PA4456 – Probable ATP-binding component of ABC transporter, Pseudomonas aeruginosa

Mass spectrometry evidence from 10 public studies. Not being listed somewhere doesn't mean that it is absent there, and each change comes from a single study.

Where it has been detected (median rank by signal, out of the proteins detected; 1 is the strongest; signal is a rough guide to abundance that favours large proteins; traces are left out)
cultured cells (Pseudomonas aeruginosa with Pseudomonas phage WCHPA-P1) [no. 430 of 3400 (1 study)]
cultured cells [no. 1100 of 3100 (8 studies, middle half 950 to 1200)]
cultured cells (Pseudomonas aeruginosa with Pseudomonas phage phiKZ) [no. 1400 of 3000 (2 studies, 1300 to 1500)]
intracellular in epithelial cells (Pseudomonas aeruginosa with Homo sapiens) [no. 2100 of 4200 (1 study)]

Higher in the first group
carbenicillin (4 h) vs untreated 4 h control, in Pseudomonas aeruginosa clinical isolate LESB58 grown in cation-adjusted Mueller-Hinton broth: 2.4-fold (n=4)